Prkd2 (Serine/threonine-protein kinase D2), Rattus norvegicus

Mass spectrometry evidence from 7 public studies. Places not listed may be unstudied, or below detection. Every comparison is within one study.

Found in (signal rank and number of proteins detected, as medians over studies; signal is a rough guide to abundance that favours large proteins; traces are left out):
- thymus [#1700 of 3800 (1 study)]
- PC12 cells [#1200 of 1900 (1 study)]
- neurointermediate lobe of pituitary [#3400 of 7800 (1 study)]
- NR8383 cells [#3700 of 6000 (1 study)]
- heart primordium [#4300 of 7200 (1 study)]
- glomerulus [#4200 of 6200 (1 study)]

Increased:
- rat PC12 cells (total cell lysate); ATG5 knockout vs wild type: 2.1x (n=3)

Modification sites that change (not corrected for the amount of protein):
- S211 phosphorylation (Q5XIS9): differentiated rat L6 myotubes; aripiprazole vs untreated: 2.2x higher (n=4)
- S211 phosphorylation (Q5XIS9): differentiated rat L6 myotubes; hyperosmotic stress vs untreated: 2.7x higher (n=3)
- S214 phosphorylation (Q5XIS9): differentiated rat L6 myotubes; aripiprazole vs untreated: 2.2x higher (n=4)
- S214 phosphorylation (Q5XIS9): differentiated rat L6 myotubes; hyperosmotic stress vs untreated: 2.7x higher (n=3)